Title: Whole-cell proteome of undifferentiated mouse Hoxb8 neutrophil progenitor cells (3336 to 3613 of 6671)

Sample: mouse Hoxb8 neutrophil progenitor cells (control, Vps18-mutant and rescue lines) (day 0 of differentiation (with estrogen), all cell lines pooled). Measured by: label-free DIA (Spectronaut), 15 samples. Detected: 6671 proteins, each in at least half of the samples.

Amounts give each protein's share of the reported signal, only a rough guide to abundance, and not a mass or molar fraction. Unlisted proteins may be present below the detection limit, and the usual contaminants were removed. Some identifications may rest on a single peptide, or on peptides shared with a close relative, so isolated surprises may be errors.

3336. SR-related CTD-associated factor 11 (Scaf11) [E9PZM7] — 29 ppm
3337. TELO2-interacting protein 2 (Tti2) [Q8BGV4] — 29 ppm
3338. Armadillo repeat-containing protein 1 (Armc1) [Q9D7A8] — 29 ppm
3339. Protein phosphatase 1H (Ppm1h) [Q3UYC0] — 29 ppm
3340. PCI domain-containing protein 2 (Pcid2) [Q8BFV2] — 29 ppm
3341. CST complex subunit CTC1 (Ctc1) [Q5SUQ9] — 29 ppm
3342. Glucose-6-phosphate exchanger SLC37A1 (Slc37a1) [Q8R070] — 29 ppm
3343. PDZ and LIM domain protein 7 (Pdlim7) [Q3TJD7] — 29 ppm
3344. mRNA-decapping enzyme 1A (Dcp1a) [Q91YD3] — 29 ppm
3345. Mediator of RNA polymerase II transcription subunit 19 (Med19) [Q8C1S0] — 29 ppm
3346. Sorting nexin-6 (Snx6) [Q6P8X1] — 29 ppm
3347. Serine hydrolase BPHL (Bphl) [Q8R164] — 29 ppm
3348. Guanylate kinase (Guk1) [Q64520] — 29 ppm
3349. UBX domain-containing protein 4 (Ubxn4) [Q8VCH8] — 29 ppm
3350. GTPase IMAP family member 1 (Gimap1) [Q3TFI6] — 29 ppm
3351. Ras-related GTP-binding protein A (Rraga) [Q80X95] — 29 ppm
3352. Cytochrome b (Mt-Cyb) [P00158] — 29 ppm
3353. Protein EVI2B (Evi2b) [Q8VD58] — 29 ppm
3354. Docking protein 1 (Dok1) [P97465] — 29 ppm
3355. Protein FAM133B (Fam133b) [Q9CVI2] — 29 ppm
3356. Protein SDA1 homolog (Sdad1) [Q80UZ2] — 28 ppm
3357. Anaphase-promoting complex subunit 7 (Anapc7) [Q9WVM3] — 28 ppm
3358. SURP and G-patch domain-containing protein 1 (Sugp1) [Q8CH02] — 28 ppm
3359. Transcriptional regulator ATRX (Atrx) [Q61687] — 28 ppm
3360. Cyclin-dependent kinase 13 (Cdk13) [Q69ZA1] — 28 ppm
3361. Squalene monooxygenase (Sqle) [P52019] — 28 ppm
3362. Ankyrin repeat domain-containing protein 17 (Ankrd17) [Q99NH0] — 28 ppm
3363. Sec24-related gene family, member D (S. cerevisiae) (Sec24d) [Q6NXL1] — 28 ppm
3364. Transport and Golgi organization protein 1 homolog (Mia3) [J3KMH5] — 28 ppm
3365. Poly(A) RNA polymerase, mitochondrial (Mtpap) [Q9D0D3] — 28 ppm
3366. Diacylglycerol kinase gamma (Dgkg) [Q91WG7] — 28 ppm
3367. Telomere length regulation protein TEL2 homolog (Telo2) [Q9DC40] — 28 ppm
3368. Schlafen family member 9 (Slfn9) [B1ARD6] — 28 ppm
3369. Cerebral cavernous malformations protein 2 homolog (Ccm2) [Q8K2Y9] — 28 ppm
3370. Small ribosomal subunit protein mS40 (Mrps18b) [Q99N84] — 28 ppm
3371. Coiled-coil domain-containing protein 25 (Ccdc25) [Q78PG9] — 28 ppm
3372. Peroxisomal coenzyme A diphosphatase NUDT7 (Nudt7) [Q99P30] — 28 ppm
3373. Exosome complex component RRP4 (Exosc2) [Q8VBV3] — 28 ppm
3374. Tyrosine-protein phosphatase non-receptor type 18 (Ptpn18) [Q61152] — 28 ppm
3375. Proton-activated chloride channel (Pacc1) [Q9D771] — 28 ppm
3376. Transmembrane protein 126A (Tmem126a) [Q9D8Y1] — 28 ppm
3377. Tyrosine-protein phosphatase non-receptor type 23 (Ptpn23) [Q6PB44] — 28 ppm
3378. Ragulator complex protein LAMTOR4 (Lamtor4) [Q8CF66] — 28 ppm
3379. ER membrane protein complex subunit 5 (Mmgt1) [Q8K273] — 28 ppm
3380. Protein phosphatase 1 regulatory subunit 12A (Ppp1r12a) [Q9DBR7] — 28 ppm
3381. Mediator of RNA polymerase II transcription subunit 22 (Med22) [Q62276] — 28 ppm
3382. Mitogen-activated protein kinase (Mapk8) [A6P3E4] — 28 ppm
3383. Optic atrophy 3 protein homolog (Opa3) [Q505D7] — 28 ppm
3384. Triokinase/FMN cyclase (Tkfc) [Q8VC30] — 28 ppm
3385. Mediator of RNA polymerase II transcription subunit 14 (Med14) [A2ABV5] — 28 ppm
3386. Charged multivesicular body protein 1a (Chmp1a) [Q921W0] — 28 ppm
3387. Tumor susceptibility gene 101 protein (Tsg101) [Q61187] — 28 ppm
3388. Lysosomal cobalamin transport escort protein LMBD1 (Lmbrd1) [Q8K0B2] — 28 ppm
3389. NF-kappa-B-activating protein (Nkap) [Q9D0F4] — 28 ppm
3390. Chromatin assembly factor 1 subunit A (Chaf1a) [Q9QWF0] — 28 ppm
3391. RAC-beta serine/threonine-protein kinase (Akt2) [Q60823] — 28 ppm
3392. TOX high mobility group box family member 4 (Tox4) [Q8BU11] — 28 ppm
3393. ETS-related transcription factor Elf-1 (Elf1) [Q60775] — 28 ppm
3394. Protoporphyrinogen oxidase (Ppox) [P51175] — 28 ppm
3395. N-acetylglucosamine-1-phosphodiester alpha-N-acetylglucosaminidase (Nagpa) [Q8BJ48] — 28 ppm
3396. THO complex subunit 7 homolog (Thoc7) [Q7TMY4] — 28 ppm
3397. UDP-glucuronosyltransferase 1A7 (Ugt1a7) [Q6ZQM8] — 28 ppm
3398. Aldo-keto reductase family 1, member B10 (aldose reductase) (Akr1b10) [G5E895] — 28 ppm
3399. 1-phosphatidylinositol 4,5-bisphosphate phosphodiesterase beta-3 (Plcb3) [P51432] — 28 ppm
3400. Wee1-like protein kinase (Wee1) [P47810] — 28 ppm
3401. Phosphatidylserine lipase ABHD16A (Abhd16a) [Q9Z1Q2] — 28 ppm
3402. PDZ domain-containing protein GIPC1 (Gipc1) [Q9Z0G0] — 28 ppm
3403. Nuclear cap-binding protein subunit 2 (Ncbp2) [Q9CQ49] — 28 ppm
3404. BMS1 homolog, ribosome assembly protein (Yeast) (Bms1) [Q6PGF5] — 28 ppm
3405. tRNA (guanine-N(7)-)-methyltransferase non-catalytic subunit WDR4 (Wdr4) [Q9EP82] — 28 ppm
3406. Mediator of RNA polymerase II transcription subunit 28 (Med28) [Q920D3] — 28 ppm
3407. Serine/threonine-protein kinase VRK3 (Vrk3) [Q8K3G5] — 28 ppm
3408. Bromodomain-containing protein 1 (Brd1) [G5E8P1] — 28 ppm
3409. Low density lipoprotein receptor adapter protein 1 (Ldlrap1) [Q8C142] — 28 ppm
3410. Mediator of RNA polymerase II transcription subunit 15 (Med15) [Q924H2] — 28 ppm
3411. Early endosome antigen 1 (Eea1) [Q8BL66] — 28 ppm
3412. Hyccin 2 (Hycc2) [Q8C729] — 28 ppm
3413. DNA methyltransferase 1-associated protein 1 (Dmap1) [Q9JI44] — 28 ppm
3414. Sentrin-specific protease 2 (Senp2) [Q91ZX6] — 28 ppm
3415. Ribosomal oxygenase 1 (Riox1) [Q9JJF3] — 28 ppm
3416. Polyglutamine-binding protein 1 (Pqbp1) [Q91VJ5] — 28 ppm
3417. Interferon regulatory factor 3 (Irf3) [P70671] — 28 ppm
3418. Phostensin (Ppp1r18) [Q8BQ30] — 28 ppm
3419. Programmed cell death protein 2 (Pdcd2) [P46718] — 28 ppm
3420. Mediator of RNA polymerase II transcription subunit 23 (Med23) [Q80YQ2] — 28 ppm
3421. Torsin-1A (Tor1a) [Q9ER39] — 28 ppm
3422. Alpha-adducin (Add1) [Q9QYC0] — 28 ppm
3423. Leucine-rich repeat flightless-interacting protein 2 (Lrrfip2) [A0A0G2JEP4] — 28 ppm
3424. Target of EGR1 protein 1 (Toe1) [Q9D2E2] — 28 ppm
3425. Protein SCO1 homolog, mitochondrial (Sco1) [Q5SUC9] — 28 ppm
3426. DNA/RNA-binding protein KIN17 (Kin) [Q8K339] — 28 ppm
3427. Tyrosine-protein phosphatase non-receptor type substrate 1 (Sirpa) [P97797] — 28 ppm
3428. Mitofusin-1 (Mfn1) [Q811U4] — 28 ppm
3429. Protein CBFA2T3 (Cbfa2t3) [O54972] — 28 ppm
3430. Long-chain-fatty-acid--CoA ligase 4 (Acsl4) [Q9QUJ7] — 28 ppm
3431. AT-rich interactive domain-containing protein 2 (Arid2) [E9Q7E2] — 28 ppm
3432. E3 ubiquitin-protein ligase MARCHF5 (Marchf5) [Q3KNM2] — 28 ppm
3433. N-alpha-acetyltransferase 35, NatC auxiliary subunit (Naa35) [Q6PHQ8] — 28 ppm
3434. 17S U2 SnRNP complex component HTATSF1 (Htatsf1) [Q8BGC0] — 28 ppm
3435. DBIRD complex subunit ZNF326 (Znf326) [O88291] — 28 ppm
3436. Flotillin-1 (Flot1) [O08917] — 28 ppm
3437. DNA-directed RNA polymerase II subunit RPB9 (Polr2i) [P60898] — 28 ppm
3438. Kinetochore-associated protein DSN1 homolog (Dsn1) [Q9CYC5] — 28 ppm
3439. Twinfilin-1 (Twf1) [Q91YR1] — 28 ppm
3440. Tudor-interacting repair regulator protein (Nudt16l1) [Q8VHN8] — 28 ppm
3441. Sorting nexin (Snx18) [Q8C788] — 28 ppm
3442. Cleavage and polyadenylation specificity factor subunit 7 (Cpsf7) [Q8BTV2] — 28 ppm
3443. cDNA sequence BC017158 (BC017158) [A0A0R4J0B5] — 28 ppm
3444. Acyl-CoA-binding domain-containing protein 6 (Acbd6) [Q9D061] — 28 ppm
3445. Family with sequence similarity 98, member C (Fam98c) [E9PYD1] — 28 ppm
3446. Mediator of RNA polymerase II transcription subunit 30 (Med30) [Q9CQI9] — 27 ppm
3447. Sorting nexin-4 (Snx4) [Q91YJ2] — 27 ppm
3448. ERI1 exoribonuclease 3 (Eri3) [Q8C460] — 27 ppm
3449. ADP-ribosylhydrolase ARH3 (Adprs) [Q8CG72] — 27 ppm
3450. Cyclin-L1 (Ccnl1) [Q52KE7] — 27 ppm
3451. Ankyrin repeat and LEM domain-containing protein 2 (Ankle2) [Q6P1H6] — 27 ppm
3452. Transmembrane protein 245 (Tmem245) [B1AZA5] — 27 ppm
3453. Reticulocalbin-2 (Rcn2) [Q8BP92] — 27 ppm
3454. Ribosomal protein S6 kinase alpha-5 (Rps6ka5) [Q8C050] — 27 ppm
3455. Transcription termination factor 2 (Ttf2) [Q5NC05] — 27 ppm
3456. TBC1 domain family member 9B (Tbc1d9b) [Q5SVR0] — 27 ppm
3457. Thioredoxin domain-containing protein 9 (Txndc9) [Q9CQ79] — 27 ppm
3458. Plasminogen receptor (KT) (Plgrkt) [Q9D3P8] — 27 ppm
3459. Protein archease (Zbtb8os) [Q505B7] — 27 ppm
3460. Ribosomal RNA processing protein 1 homolog B (Rrp1b) [Q91YK2] — 27 ppm
3461. Transcription initiation factor TFIID subunit 12 (Taf12) [Q8VE65] — 27 ppm
3462. Interferon-induced 35 kDa protein homolog (Ifi35) [Q9D8C4] — 27 ppm
3463. RNA polymerase-associated protein RTF1 homolog (Rtf1) [A2AQ19] — 27 ppm
3464. Chronophin (Pdxp) [P60487] — 27 ppm
3465. Exportin-4 (Xpo4) [Q9ESJ0] — 27 ppm
3466. E3 ubiquitin-protein ligase makorin-2 (Mkrn2) [Q9ERV1] — 27 ppm
3467. DnaJ homolog subfamily C member 11 (Dnajc11) [Q5U458] — 27 ppm
3468. Nischarin (Nisch) [Q80TM9] — 27 ppm
3469. DDB1- and CUL4-associated factor 7 (Dcaf7) [P61963] — 27 ppm
3470. Serine beta-lactamase-like protein LACTB, mitochondrial (Lactb) [Q9EP89] — 27 ppm
3471. Ubiquitin thioesterase otulin (Otulin) [Q3UCV8] — 27 ppm
3472. Exosome complex component CSL4 (Exosc1) [Q9DAA6] — 27 ppm
3473. P2X purinoceptor 1 (P2rx1) [P51576] — 27 ppm
3474. Tuftelin-interacting protein 11 (Tfip11) [Q9ERA6] — 27 ppm
3475. Interferon-induced transmembrane protein 1 (Ifitm1) [Q9D103] — 27 ppm
3476. LEM domain-containing protein 2 (Lemd2) [Q6DVA0] — 27 ppm
3477. Lanosterol synthase (Lss) [Q8BLN5] — 27 ppm
3478. Acyl-coenzyme A thioesterase 2, mitochondrial (Acot2) [Q9QYR9] — 27 ppm
3479. NADH dehydrogenase [ubiquinone] 1 alpha subcomplex subunit 3 (Ndufa3) [Q9CQ91] — 27 ppm
3480. Peroxisomal targeting signal 1 receptor (Pex5) [O09012] — 27 ppm
3481. Thioredoxin domain-containing protein 15 (Txndc15) [Q6P6J9] — 27 ppm
3482. Elongin-A (Eloa) [Q8CB77] — 27 ppm
3483. T-cell lymphoma invasion and metastasis 1 (Tiam1) [G3UWG2] — 27 ppm
3484. Anaphase-promoting complex subunit 10 (Anapc10) [Q8K2H6] — 27 ppm
3485. U5 small nuclear ribonucleoprotein TSSC4 (Tssc4) [Q9JHE7] — 27 ppm
3486. Protein XRP2 (Rp2) [Q9EPK2] — 27 ppm
3487. Lumican (Lum) [P51885] — 27 ppm
3488. U3 small nucleolar RNA-associated protein 14 homolog A (Utp14a) [Q640M1] — 27 ppm
3489. Fragile X mental retardation syndrome-related protein 2 (Fxr2) [Q6P5B5] — 27 ppm
3490. Transmembrane protein 160 (Tmem160) [Q9D938] — 27 ppm
3491. Endonuclease G, mitochondrial (Endog) [O08600] — 27 ppm
3492. Deoxyhypusine synthase (Dhps) [Q3TXU5] — 27 ppm
3493. RNA-binding motif, single-stranded-interacting protein 1 (Rbms1) [Q91W59] — 27 ppm
3494. Glutamyl-tRNA(Gln) amidotransferase subunit A, mitochondrial (Qrsl1) [Q9CZN8] — 27 ppm
3495. Serine/threonine-protein kinase 38 (Stk38) [Q91VJ4] — 27 ppm
3496. Alpha-1,3-mannosyl-glycoprotein 2-beta-N-acetylglucosaminyltransferase (Mgat1) [P27808] — 27 ppm
3497. Zinc finger MYM-type protein 4 (Zmym4) [A2A791] — 27 ppm
3498. Signal transducer and transcription activator 6 (Stat6) [P52633] — 27 ppm
3499. Serine/threonine-protein phosphatase 6 catalytic subunit (Ppp6c) [Q9CQR6] — 27 ppm
3500. Transmembrane protein 119 (Tmem119) [Q8R138] — 27 ppm
3501. Nuclear protein AMMECR1 (Ammecr1) [Q9JHT5] — 27 ppm
3502. Arf-GAP with Rho-GAP domain, ANK repeat and PH domain-containing protein 1 (Arap1) [Q4LDD4] — 27 ppm
3503. Interferon-inducible double-stranded RNA-dependent protein kinase activator A (Prkra) [Q9WTX2] — 27 ppm
3504. Tapasin-related protein (Tapbpl) [Q8VD31] — 27 ppm
3505. Deoxycytidylate deaminase (Dctd) [Q8K2D6] — 27 ppm
3506. Fructose-2,6-bisphosphatase TIGAR (Tigar) [Q8BZA9] — 27 ppm
3507. Cell division cycle-associated protein 3 (Cdca3) [Q99M54] — 27 ppm
3508. Acyl-CoA (8-3)-desaturase (Fads1) [Q920L1] — 27 ppm
3509. U1 small nuclear ribonucleoprotein C (Snrpc) [Q62241] — 27 ppm
3510. Protein unc-93 homolog B1 (Unc93b1) [Q8VCW4] — 26 ppm
3511. E3 ubiquitin-protein ligase PPP1R11 (Ppp1r11) [Q8K1L5] — 26 ppm
3512. Integrator complex subunit 11 (Ints11) [Q9CWS4] — 26 ppm
3513. Protein FAM98A (Fam98a) [Q3TJZ6] — 26 ppm
3514. Pentatricopeptide repeat-containing protein 2, mitochondrial (Ptcd2) [Q8R3K3] — 26 ppm
3515. Mitochondrial import inner membrane translocase subunit Tim22 (Timm22) [Q9CQ85] — 26 ppm
3516. Solute carrier family 38 member 10 (Slc38a10) [Q5I012] — 26 ppm
3517. RNA N(6)-adenosine-methyltransferase METTL16 (Mettl16) [Q9CQG2] — 26 ppm
3518. Cytosolic Fe-S cluster assembly factor NUBP1 (Nubp1) [Q9R060] — 26 ppm
3519. Inhibitor of nuclear factor kappa-B kinase subunit beta (Ikbkb) [O88351] — 26 ppm
3520. Protein Hook homolog 3 (Hook3) [Q8BUK6] — 26 ppm
3521. 6-pyruvoyl tetrahydrobiopterin synthase (Pts) [Q9R1Z7] — 26 ppm
3522. Mannose-1-phosphate guanylyltransferase regulatory subunit alpha (Gmppa) [Q922H4] — 26 ppm
3523. L-lactate dehydrogenase B chain (Ldhb) [P16125] — 26 ppm
3524. Serine/threonine-protein phosphatase 2A 56 kDa regulatory subunit (Ppp2r5d) [Q7TNL5] — 26 ppm
3525. Tuberin (Tsc2) [A0A2I3BPP1] — 26 ppm
3526. Golgin subfamily A member 7 (Golga7) [Q91W53] — 26 ppm
3527. Ubiquitin-conjugating enzyme E2 E3 (Ube2e3) [P52483] — 26 ppm
3528. Low affinity immunoglobulin gamma Fc region receptor III (Fcgr3) [A0A0B4J1M6] — 26 ppm
3529. TATA-box-binding protein (Tbp/Tbpl2) [P29037] — 26 ppm
3530. DDB1- and CUL4-associated factor 1 (Dcaf1) [Q80TR8] — 26 ppm
3531. Pericentriolar material 1 protein (Pcm1) [Q9R0L6] — 26 ppm
3532. ATP-dependent DNA helicase DDX31 (Ddx31) [Q6NZQ2] — 26 ppm
3533. Multivesicular body subunit 12B (Mvb12b) [Q6KAU4] — 26 ppm
3534. Large ribosomal subunit protein bL27m (Mrpl27) [Q99N92] — 26 ppm
3535. DNA polymerase beta (Polb) [Q8K409] — 26 ppm
3536. Phosphatidylinositol-binding clathrin assembly protein (Picalm) [Q7M6Y3] — 26 ppm
3537. Serine/threonine-protein kinase 24 (Stk24) [Q99KH8] — 26 ppm
3538. Protein tyrosine phosphatase type IVA 1 (Ptp4a1) [Q63739] — 26 ppm
3539. Endoribonuclease LACTB2 (Lactb2) [Q99KR3] — 26 ppm
3540. Cyclin-dependent kinases regulatory subunit 1 (Cks1b) [P61025] — 26 ppm
3541. Cell division cycle protein 16 homolog (Cdc16) [Q8R349] — 26 ppm
3542. Ras-related GTP-binding protein C (Rragc) [Q99K70] — 26 ppm
3543. Branched-chain-amino-acid aminotransferase, cytosolic (Bcat1) [P24288] — 26 ppm
3544. Neurolysin, mitochondrial (Nln) [Q91YP2] — 26 ppm
3545. tRNA-dihydrouridine(47) synthase (Dus3l) [A0A0R4IZY9] — 26 ppm
3546. TBC1 domain family member 4 (Tbc1d4) [Q8BYJ6] — 26 ppm
3547. PHD and RING finger domain-containing protein 1 (Phrf1) [A6H619] — 26 ppm
3548. Importin-8 (Ipo8) [Q7TMY7] — 26 ppm
3549. Serine/threonine-protein kinase Chk2 (Chek2) [Q9Z265] — 26 ppm
3550. Double-stranded RNA-binding protein Staufen homolog 1 (Stau1) [A2A5R8] — 26 ppm
3551. Adenosine 5'-monophosphoramidase HINT3 (Hint3) [Q9CPS6] — 26 ppm
3552. Adhesion G protein-coupled receptor L4 (Adgrl4) [Q923X1] — 26 ppm
3553. Beta-1,4-galactosyltransferase 1 (B4galt1) [P15535] — 26 ppm
3554. Forkhead box protein P1 (Foxp1) [D3Z6Q3] — 26 ppm
3555. Chromodomain-helicase-DNA-binding protein 8 (Chd8) [Q09XV5] — 26 ppm
3556. Delta-aminolevulinic acid dehydratase (Alad) [P10518] — 26 ppm
3557. Hsp70-binding protein 1 (Hspbp1) [Q99P31] — 26 ppm
3558. Centrosomal protein 43 (Cep43) [Q66JX5] — 26 ppm
3559. MICAL-like protein 2 (Micall2) [Q3TN34] — 26 ppm
3560. CDP-diacylglycerol--glycerol-3-phosphate 3-phosphatidyltransferase, mitochondrial (Pgs1) [Q8BHF7] — 26 ppm
3561. Trafficking protein particle complex subunit 13 (Trappc13) [Q3TIR1] — 26 ppm
3562. C-C chemokine receptor type 2 (Ccr2) [P51683] — 26 ppm
3563. Biorientation of chromosomes in cell division protein 1-like 1 (Bod1l) [E9Q6J5] — 26 ppm
3564. Small integral membrane protein 11 (Smim11) [Q99J19] — 26 ppm
3565. Histone lysine demethylase PHF8 (Phf8) [Q80TJ7] — 26 ppm
3566. Active regulator of SIRT1 (Rps19bp1) [Q8C6B9] — 26 ppm
3567. Ankyrin repeat domain-containing protein 63 (Ankrd63) [A2ARS0] — 26 ppm
3568. Glypican-3 (Gpc3) [Q8CFZ4] — 26 ppm
3569. Thyroid hormone receptor interactor 11 (Trip11) [E9Q512] — 26 ppm
3570. Coiled-coil domain-containing protein 12 (Ccdc12) [Q8R344] — 26 ppm
3571. NADH dehydrogenase [ubiquinone] 1 alpha subcomplex assembly factor 3 (Ndufaf3) [Q9JKL4] — 26 ppm
3572. Dynactin subunit 3 (Dctn3) [Q9Z0Y1] — 26 ppm
3573. Fructose-bisphosphate aldolase C (Aldoc) [P05063] — 26 ppm
3574. Activating transcription factor 7-interacting protein 1 (Atf7ip) [Q7TT18] — 26 ppm
3575. Intraflagellar transport protein 22 homolog (Ift22) [Q9DAI2] — 26 ppm
3576. Non-structural maintenance of chromosomes element 4 (Nsmce4a) [G3XA30] — 26 ppm
3577. Sperm-associated antigen 5 (Spag5) [Q7TME2] — 26 ppm
3578. Syntaxin-3 (Stx3) [Q64704] — 26 ppm
3579. Vacuolar-sorting protein SNF8 (Snf8) [Q9CZ28] — 25 ppm
3580. UPF0449 protein C19orf25 homolog (Q9D7E4) — 25 ppm
3581. ATP-binding cassette sub-family F member 3 (Abcf3) [Q8K268] — 25 ppm
3582. Vacuolar protein sorting-associated protein 33A (Vps33a) [Q9D2N9] — 25 ppm
3583. Protein FAM210B, mitochondrial (Fam210b) [Q9D8B6] — 25 ppm
3584. Ubiquinol-cytochrome c reductase complex assembly factor 5 (Uqcc5) [Q8C1Q6] — 25 ppm
3585. Armadillo repeat-containing X-linked protein 3 (Armcx3) [Q8BHS6] — 25 ppm
3586. YLP motif-containing protein 1 (Ylpm1) [D3YWX2] — 25 ppm
3587. Diphthine methyl ester synthase (Dph5) [Q9CWQ0] — 25 ppm
3588. General transcription factor IIIC, polypeptide 3 (Gtf3c3) [Q3TMP1] — 25 ppm
3589. E3 ubiquitin-protein ligase RBBP6 (Rbbp6) [P97868] — 25 ppm
3590. Trafficking protein particle complex subunit 4 (Trappc4) [Q9ES56] — 25 ppm
3591. Protein IWS1 homolog (Iws1) [Q8C1D8] — 25 ppm
3592. RNA exonuclease 4 (Rexo4) [Q6PAQ4] — 25 ppm
3593. Leucine-rich repeat-containing protein 57 (Lrrc57) [Q9D1G5] — 25 ppm
3594. Ubiquitin carboxyl-terminal hydrolase 22 (Usp22) [Q5DU02] — 25 ppm
3595. 3-oxoacyl-[acyl-carrier-protein] synthase, mitochondrial (Oxsm) [Q9D404] — 25 ppm
3596. NAD-dependent protein deacetylase sirtuin-2 (Sirt2) [Q8VDQ8] — 25 ppm
3597. Zinc transporter 6 (Slc30a6) [Q8BJM5] — 25 ppm
3598. Outer kinetochore KNL1 complex subunit ZWINT (Zwint) [Q9CQU5] — 25 ppm
3599. Protein MON2 homolog (Mon2) [Q80TL7] — 25 ppm
3600. Protein FAM117A (Fam117a) [Q7TNF9] — 25 ppm
3601. tRNA (guanine(6)-N(2))-methyltransferase THUMP3 (Thumpd3) [P97770] — 25 ppm
3602. Glucose-induced degradation protein 8 homolog (Gid8) [Q9D7M1] — 25 ppm
3603. Multiple myeloma tumor-associated protein 2 homolog (Mmtag2) [Q99LX5] — 25 ppm
3604. Oxidation resistance protein 1 (Oxr1) [Q4KMM3] — 25 ppm
3605. DNA-directed RNA polymerase I subunit RPA34 (Polr1g) [Q76KJ5] — 25 ppm
3606. B-TFIID TATA-box-binding protein-associated factor 1 (Btaf1) [E9QAE3] — 25 ppm
3607. Mediator of RNA polymerase II transcription subunit 11 (Med11) [Q9D8C6] — 25 ppm
3608. Gamma-aminobutyric acid receptor-associated protein (Gabarap) [Q9DCD6] — 25 ppm
3609. DNA-directed RNA polymerase subunit (Polr3a) [B2RXC6] — 25 ppm
3610. RING-type E3 ubiquitin-protein ligase PPIL2 (Ppil2) [Q9D787] — 25 ppm
3611. N-acetyl-D-glucosamine kinase (Nagk) [Q9QZ08] — 25 ppm
3612. UBX domain-containing protein 6 (Ubxn6) [Q99PL6] — 25 ppm
3613. Zinc finger, MYND-type-containing 8 (Zmynd8) [Q3U1M7] — 25 ppm